## Mus musculus Rbfa Putative ribosome-binding factor A, mitochondrial [Q6P3B9]

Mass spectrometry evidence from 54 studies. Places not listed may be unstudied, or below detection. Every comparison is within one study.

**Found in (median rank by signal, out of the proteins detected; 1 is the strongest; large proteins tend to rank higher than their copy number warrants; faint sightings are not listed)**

- hepatoma cells [no. 2600 of 8600 (1 study)]
- colon [no. 3100 of 8800 (1 study)]
- bone marrow inflammatory monocytes [no. 2800 of 6700 (1 study)]
- activated CD4+ T cells [no. 2400 of 4600 (2 studies, 2200 to 2700)]
- Ba/F3 cells [no. 2900 of 4900 (1 study)]
- E0771 cells [no. 3300 of 6000 (1 study)]
- spinal cord stem cell cultures [no. 4300 of 7700 (1 study)]
- CD8+ T cells [no. 4400 of 7900 (1 study)]
- Hepa 1-6 cells [no. 4300 of 7800 (1 study)]
- immortalized bone marrow-derived macrophages [no. 4000 of 6300 (1 study)]
- spinal cord neural stem cells [no. 3700 of 5400 (1 study)]
- BMA3.1A7 cells [no. 3700 of 5500 (1 study)]
- colon epithelial cells [no. 4400 of 7700 (1 study)]
- embryonic fibroblasts [no. 4200 of 6800 (5 studies, 3300 to 6200)]
- ML-1 cells [no. 4300 of 7100 (1 study)]
- RAW264.7 cells [no. 4100 of 6200 (1 study)]
- colon epithelium (Mus musculus with Citrobacter rodentium) [no. 4100 of 6300 (1 study)]
- embryonic stem cells [no. 4100 of 6400 (5 studies, 1400 to 5300)]
- IMG microglial cells [no. 4600 of 7700 (2 studies, 3600 to 5500)]
- NIH-3T3 cells [no. 4000 of 5700 (1 study)]
- cortical neurons [no. 5300 of 8600 (1 study)]
- fibroblasts [no. 5200 of 7900 (1 study)]
- liver [no. 5500 of 8700 (4 studies, 3800 to 7300)]
- B cells [no. 5100 of 7500 (1 study)]
- BV-2 cells [no. 5400 of 8100 (1 study)]
- blood progenitor cells [no. 5500 of 8300 (1 study)]
- MIN6 cells [no. 5600 of 8300 (1 study)]
- primary neurons [no. 6100 of 9200 (1 study)]
- cerebral cortex [no. 6000 of 8600 (1 study)]
- kidney [no. 7200 of 11000 (1 study)]

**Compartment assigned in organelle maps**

- mitochondrion [liver, E14TG2a cells]

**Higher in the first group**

- mouse oocytes and preimplantation embryos; 8-cell embryo vs 4-cell embryo: quantified only in 8-cell (n=3)
- CD19+ B cells sorted from lymph nodes of adult C57BL/6 mice; LPS and IL-4 (24 h) vs naive: 1.7x (n=3)
- primary CD4+ T cells from mice transduced with an empty vector; CD3/CD28 activation for 48 h vs non-stimulated, empty vector: 1.7x (n=4)
- CD8+ T cells from wild-type mice; CD3/CD28 stimulation for 48 h vs not stimulated, Foxk1 knockout: 1.7x (n=4)
- mouse embryonic fibroblasts and early iPSC colonies during reprogramming with Yamanaka factors; CYLD-deficient vs wild-type, day 3 of reprogramming: 1.5x (n=3)
- mouse embryonic fibroblasts and early iPSC colonies during reprogramming with Yamanaka factors; CYLD-deficient vs wild-type, day 4 of reprogramming: 1.7x (n=3)
- mouse embryonic fibroblasts and early iPSC colonies during reprogramming with Yamanaka factors; day 3 vs day 0 of reprogramming, wild-type: 2.5x (n=3)
- mouse embryonic fibroblasts and early iPSC colonies during reprogramming with Yamanaka factors; day 3 vs day 0 of reprogramming, CYLD-deficient: 2.7x (n=3)
- Percoll-purified mitochondria from hearts of mice; Mterf4 knockout vs control: quantified only in Mterf4 KO (n=4)
- Percoll-purified mitochondria from hearts of mice; Lrpprc knockout vs control at 7 weeks of age: quantified only in KO 7 wk (n=4)
- Slc33a1 knockout KPK mouse lung cancer cells; Slc33a1 knockout with empty vector vs Slc33a1 cDNA add-back: 1.5x (n=3)
- liver of mice; liver-specific Lonp1 knockout vs wild type: 5.6x (n=3)
- cytoplasmic fraction of livers from 3-month-old C57BL/6 mice; hepatocyte-specific Atg7 knockout vs control: 2.4x

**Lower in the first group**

- splenic follicular B cells from mice, sorted and activated in culture with anti-IgM and IL-4 for 24 h; Myc knockout vs control: 1.5x (n=3)
- brown adipose tissue of adult mice; germline Ucp1 knockout vs wild type: 1.4x (n=8)
- mouse embryonic fibroblasts with wild-type eIF2α (S/S); 200 nM halofuginone (5 h) vs untreated, in eIF2α S/S cells: 1.4x (n=2)
- mouse embryonic fibroblasts with non-phosphorylatable eIF2α (S51A, A/A); 200 nM halofuginone (5 h) vs untreated, in eIF2α A/A cells: 1.3x (n=2)
- immortalized adult-derived mouse microglial (IMG) cells; LPS (24 h) vs untreated, in wild type cells: 1.6x (n=3)
- immortalized bone-marrow-derived macrophages from mice; Pam3CSK4 priming then transfected Kdo2-lipid A vs untreated: quantified only in Untreated (n=3)
- sorted male germ cells from mouse testis; early diplotene vs late pachytene spermatocytes: quantified only in Late pachytene (n=3)

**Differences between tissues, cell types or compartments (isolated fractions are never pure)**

- extracellular vesicles from mouse 4T1 breast cancer cells; MoVes vs large EVs: 9.1x higher (n=3)